Solanum lycopersicum ATP synthase subunit beta (LOC101261919)

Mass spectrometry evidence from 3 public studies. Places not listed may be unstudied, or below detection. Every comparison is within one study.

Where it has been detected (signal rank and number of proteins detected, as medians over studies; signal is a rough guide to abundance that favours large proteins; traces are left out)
- leaf	#150 of 2100 (1 study)
- stamen	#570 of 2100 (1 study)

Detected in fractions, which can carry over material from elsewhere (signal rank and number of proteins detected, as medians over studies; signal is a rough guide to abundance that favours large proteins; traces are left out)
- phloem exudate	#64 of 1900 (1 study)